# Robo1 (Roundabout homolog 1) in Mus musculus

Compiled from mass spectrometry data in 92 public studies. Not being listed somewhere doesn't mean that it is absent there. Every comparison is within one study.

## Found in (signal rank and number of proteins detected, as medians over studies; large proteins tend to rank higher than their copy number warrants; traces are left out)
* cerebrospinal fluid — #400 of 1500 (6 studies, 170 to 700)
* embryo head — #1700 of 7400 (1 study)
* blood plasma — #970 of 2400 (1 study)
* nucleus accumbens — #1700 of 5400 (1 study)
* hippocampal neurons — #2200 of 8000 (1 study)
* intestine — #2300 of 8000 (1 study)
* cortical neurons — #2100 of 6500 (4 studies, 1400 to 4300)
* striatum — #2600 of 7200 (4 studies, 1800 to 4400)
* glomeruli — #3100 of 9700 (1 study)
* blood myeloid cells — #2700 of 6000 (1 study)
* hippocampus — #2800 of 6500 (13 studies, middle half 2300 to 3700)
* muscle stem cells — #3100 of 6900 (1 study)
* thalamus — #3500 of 8800 (1 study)
* brain — #3200 of 6500 (14 studies, middle half 2600 to 3700)
* kidney — #3800 of 8600 (2 studies, 1900 to 5700)
* lung — #4100 of 9400 (2 studies, 3300 to 4800)
* cortical neurons (Mus musculus with West Nile virus) — #2900 of 4800 (1 study)
* lung tumor — #2800 of 4400 (1 study)
* cortico-hippocampal neurons — #2600 of 3800 (1 study)
* prefrontal cortex — #3200 of 5600 (4 studies, 2400 to 4200)
* cerebral cortex — #3800 of 7800 (2 studies, 2800 to 4800)
* kidney glomerulus — #4300 of 8800 (1 study)
* cultured hippocampal neurons — #3000 of 4400 (1 study)
* B16-F10 cells — #4000 of 7400 (1 study)
* midbrain — #3400 of 5100 (1 study)
* ovary — #4200 of 7900 (1 study)
* glomerulus — #4000 of 6300 (3 studies, 1800 to 5400)
* hippocampal graft (Homo sapiens with Mus musculus) — #4500 of 7600 (1 study)
* primary neurons — #5000 of 9200 (1 study)
* hypothalamus — #4500 of 7100 (3 studies, 4000 to 4600)
* hepatoma cells — #5100 of 8600 (1 study)
* Hepa 1-6 cells — #4900 of 7800 (1 study)
* anterior presomitic mesoderm — #5300 of 7800 (1 study)
* pancreatic islets — #5700 of 8500 (2 studies, 5700 to 5800)

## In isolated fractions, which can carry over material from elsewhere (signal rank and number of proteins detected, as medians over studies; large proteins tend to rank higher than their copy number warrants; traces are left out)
* blood plasma, extracellular vesicles — #170 of 1500 (1 study)
* hippocampus, synaptosomes — #1200 of 4800 (1 study)
* cerebral cortex, synaptoneurosomes — #2000 of 8600 (1 study)

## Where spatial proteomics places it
* plasma membrane — E14TG2a cells

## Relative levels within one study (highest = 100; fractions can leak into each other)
* hippocampus 100, cerebral cortex 44, cerebellum 39
* brain 100, liver 58, kidney 51
* dorsal spinal cord 100
* hippocampus 100, tectum 89, septum 83, striatum 77, down to cerebellum 28

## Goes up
* secreted proteins in concentrated culture supernatant of mouse 9091 pancreatic cancer cells | trametinib plus nintedanib (3 days) vs untreated | 7.6x (n=3)
* secreted proteins in concentrated culture supernatant of mouse 9091 pancreatic cancer cells | trametinib plus nintedanib (7 days) vs untreated | 11x (n=3)
* C2C12 mouse myoblast cells | Zbed6 knockout vs wild type | 3.3x
* C2C12 mouse myotubes | T-cadherin siRNA vs control siRNA | 1.5x (n=4)
* mouse CCE embryonic stem cells | Lsd1 knockout vs wild type | 1.7x (n=4)
* liver of male C57BL/6 mice | CCl4 vs olive oil control | 1.6x (n=3)
* liver of mice | advanced NASH (fibrotic) vs normal | 1.8x (n=8)
* secretome of primary mouse neurons in culture | iRhom1 knockout vs wild type | 1.5x (n=6)

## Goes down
* brain of C57BL/6J mice | 4 weeks vs 1 week of age | 2.4x (n=9)
* cerebrospinal fluid of mice | 18 months vs 3 months of age, A30P transgenic | 1.6x (n=6)
* mouse CCE embryonic stem cells | wild-type LSD1 rescue vs Lsd1 knockout | 1.7x (n=4)
* mouse CCE embryonic stem cells | catalytic-mutant LSD1 (A540E/K662A) rescue vs Lsd1 knockout | 1.3x (n=4)
* medium conditioned for 24 h by gonadal white adipose tissue adipocytes from high-fat-diet-fed mice | medium from Atg7 knockout adipocytes vs medium from wild type adipocytes, both on high-fat diet | 1.7x (n=4)
* mouse Hepa1-6 hepatoma cells | 6-AN/Cys@ZIF-8 (24 h) vs untreated | 1.7x (n=4)

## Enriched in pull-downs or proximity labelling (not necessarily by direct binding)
* biotin-labeled proteins enriched from mouse cerebellum after in vivo photo-proximity labeling with GRID2 nanobody Nb381-DBF and labeling reagent 3 (Hyd-PEG4-dBt) | light irradiation (50 mA) vs no light | quantified only in light 50 mA (n=2)
* primary hippocampal neurons from wild-type neonatal mice cultured to DIV12, biotinylated by antibody-guided proximity labeling | anti-IgLON5 antibody-induced IgLON5 cluster proximity labeling vs control IgG labeling | 5.2x (n=4)
* streptavidin pull-downs from striatum of adult mice with APEX2 expressed in dopaminergic neurons | APEX2 labeling vs APEX2-negative control | quantified only in Str APEX2 (n=4)
* streptavidin pull-downs of APEX2-biotinylated proteins from the striatum of adult mice with Anxa1-Cre-targeted dopamine axons | Anxa1-Cre APEX2 pull-down vs Cre-negative control, Lrrk2 G2019S vehicle | quantified only in G2019S vehicle (n=3)

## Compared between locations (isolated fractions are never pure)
* Mus musculus | cerebellum vs frontal cortex | 2.3x lower (n=8)
* Mus musculus | dorsal spinal cord vs dorsal root ganglia | quantified only in Spinal cord (n=6)
* Mus musculus | kidney vs brain | 2x lower (n=2)
* Mus musculus nuclear extract | kidney vs liver, ZT4 | 1.7x lower (n=3)
* Mus musculus | liver vs brain | 1.7x lower (n=2)

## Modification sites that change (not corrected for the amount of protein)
* S1123 phosphorylation (O89026): cortex of 4-6 week-old mice | TrkC D240A;D242A knock-in vs wild type | 2.5x lower (n=4)
* S901 phosphorylation (O89026): liver of mice | long-acting glucagon analogue vs vehicle, chow diet | 1.7x higher (n=4)
* T903 phosphorylation (O89026): mouse NMuMG mammary epithelial cells stably expressing the indicated construct | Fgfr2 lacking exon 18 overexpression vs GFP | 3.4x lower (n=4)